## Neurospora crassa NCU00127, Uncharacterized protein [Q7RYK2]

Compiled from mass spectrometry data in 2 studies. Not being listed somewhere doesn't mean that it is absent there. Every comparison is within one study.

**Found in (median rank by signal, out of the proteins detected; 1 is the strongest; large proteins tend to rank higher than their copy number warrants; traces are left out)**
* mycelium  rank 1500 of 3600 (1 study)
* cultured cells  rank 2200 of 3600 (1 study)
* conidia  rank 2300 of 3600 (1 study)